== Mitoguardin 2 (MIGA2) in Homo sapiens [Q7L4E1] ==

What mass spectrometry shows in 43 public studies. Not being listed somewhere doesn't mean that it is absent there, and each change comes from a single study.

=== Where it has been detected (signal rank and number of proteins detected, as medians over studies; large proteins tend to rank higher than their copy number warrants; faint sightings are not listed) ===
- jejunal enterocytes: no. 2400 of 6200 (1 study)
- RKO cells: no. 2800 of 6500 (2 studies, 2100 to 3600)
- prostate cancer cells: no. 3500 of 9600 (1 study)
- jejunal mucosa: no. 3400 of 6400 (1 study)
- adrenal gland: no. 3800 of 6900 (2 studies, 2800 to 4900)
- K562 cells: no. 4300 of 7500 (2 studies, 4200 to 4400)
- Huh7 cells: no. 5300 of 11000 (1 study)
- heart left ventricle: no. 4300 of 6800 (2 studies, 3600 to 4900)
- TT cells: no. 4800 of 8100 (1 study)
- K029A cells: no. 4200 of 6300 (1 study)
- LNCaP cells: no. 4300 of 6300 (3 studies, 4100 to 4500)
- prefrontal cortex: no. 5100 of 8500 (1 study)
- H460 cells: no. 4500 of 6500 (1 study)
- U2OS cells: no. 5200 of 8700 (1 study)
- HT-29 cells: no. 4700 of 6800 (1 study)
- iPSC-derived macrophages: no. 5500 of 9100 (1 study)
- IMR-90 cells: no. 5100 of 7500 (1 study)
- SW480 cells: no. 5200 of 7700 (2 studies, 4800 to 5500)
- HEK293 cells: no. 5600 of 8700 (1 study)
- NCI-H929 cells: no. 5500 of 8500 (1 study)
- A549 cells (Homo sapiens with Influenza A virus): no. 6000 of 8600 (1 study)

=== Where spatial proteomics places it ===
- mitochondrion: NCI-H1975 cells, NCI-H2009 cells, NCI-H727 cells
- nucleus (UniProt gives mitochondrion): HEK293 cells

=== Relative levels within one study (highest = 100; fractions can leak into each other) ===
- SK-BR-3 cells 100, HCC1937 cells 82, MCF7 cells 81, HCC1954 cells 69, down to LCC2 cells 51
- BT-20 cells 100, MCF7 cells 71, SUM149PT cells 65, T47D cells 59, down to CAL-51 cells 37
- HCC1937 cells 100, SUM185PE cells 93, MDA-MB-468 cells 65, HCC1599 cells 60, down to BT-549 cells 47
- MHH-CALL-3 cells 100, MN-60 cells 82, Kasumi-10 cells 77, SEM cells 75, down to NALL-1 cells 32

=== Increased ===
- adrenocortical tumour vs normal adrenal tissue [adrenal gland tissue from children]: 1.5× (n=32)
- BI03058451 (1 µM, 24 h) vs DMSO [human HEK293 cells]: 1.4× (n=3)
- CC-885 (1 µM, 24 h) vs DMSO [human HEK293 cells]: 1.3× (n=3)
- day 2 vs day 0 of neuronal differentiation [H9 human embryonic stem cells differentiating into induced neurons by NGN2 induction]: 1.5× (n=2)
- day 4 vs day 0 of neuronal differentiation [H9 human embryonic stem cells differentiating into induced neurons by NGN2 induction]: 1.7× (n=2)
- day 6 vs day 0 of neuronal differentiation [H9 human embryonic stem cells differentiating into induced neurons by NGN2 induction]: 1.7× (n=2)
- day 8 vs day 0 of neuronal differentiation [H9 human embryonic stem cells differentiating into induced neurons by NGN2 induction]: 1.6× (n=2); this study has 2 more such comparisons
- day 7 of neuronal induction vs undifferentiated iPSCs [human iPSC-derived cells carrying doxycycline-inducible NGN2, cultured feeder-free]: 1.9× (n=3)
- day 14 of neuronal induction vs undifferentiated iPSCs [human iPSC-derived cells carrying doxycycline-inducible NGN2, cultured feeder-free]: 1.8× (n=3)
- day 13 of differentiation vs day 0 iPSCs [human Ff-I01 iPSCs differentiated into hepatocyte-like cells in 2D culture]: 1.8× (n=3)
- day 17 of differentiation vs day 0 iPSCs [human Ff-I01 iPSCs differentiated into hepatocyte-like cells in 2D culture]: 5.3× (n=2)
- day 21 of differentiation vs day 0 iPSCs [human Ff-I01 iPSCs differentiated into hepatocyte-like cells in 2D culture]: 3.8× (n=3)
- 1 nM R1881 for 28 h vs DMSO [human VCaP prostate cancer cells after 2 days in hormone-deprived medium]: 1.8× (n=3)

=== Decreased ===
- ITM2B knockdown vs control [migrasomes purified from human 786-O renal carcinoma cells]: 1.7× (n=3)
- day 4 of differentiation vs day 0 iPSCs [human Ff-I01 iPSCs differentiated into hepatocyte-like cells in 2D culture]: 1.9× (n=2)
- compound T (48 h) vs DMSO [human PC3 cells]: 1.8× (n=3)
- 10 µM TBBPA vs DMSO (8 days) [in vitro differentiated human SGBS adipocytes]: 2× (n=4)
- 10 µM TCBPA vs DMSO (8 days) [in vitro differentiated human SGBS adipocytes]: 1.6× (n=4)

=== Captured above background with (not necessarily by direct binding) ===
- APEX2-ULK1-K46I vs APEX2 alone, both tethered to mitochondria [APEX2 proximity-labelling streptavidin pull-downs from human U2OS Flp-In T-REx cells expressing mitochondria-anchored FRB-FIS1]: 4.9× (n=3)

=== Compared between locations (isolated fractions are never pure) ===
- RKO cells vs iPSCs [Homo sapiens]: 2.7× higher (n=3)

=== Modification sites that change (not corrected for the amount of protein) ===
- S111 phosphorylation (Q7L4E1): USP7 inhibitor (2 h) vs untreated [human retinal pigment epithelial cells]: 1.4× lower (n=3)
- S220 phosphorylation (Q7L4E1): lapatinib (24 h) vs DMSO [human OE19 oesophageal adenocarcinoma cells]: 2.5× lower (n=3)
- S220 phosphorylation (Q7L4E1): hypoxia and glucose deprivation vs normoxia and glucose-replete [human T24 bladder cancer cells]: 3× higher (n=3)
- S224 phosphorylation (Q7L4E1): hypoxia and glucose deprivation vs normoxia and glucose-replete [human T24 bladder cancer cells]: 3× higher (n=3)
- S276 phosphorylation (Q7L4E1): DYRK1A(WT)-SFB overexpression vs parental [human RPE-1 retinal pigment epithelial cells]: 1.4× higher (n=4)
- S276 phosphorylation (Q7L4E1): kinase-dead DYRK1A(K188R)-SFB vs wild-type DYRK1A-SFB overexpression [human RPE-1 retinal pigment epithelial cells]: 1.5× lower (n=4)
- T218 phosphorylation (Q7L4E1): 10% serum (10 min) vs untreated [human HaCaT cells]: 28× higher (n=4)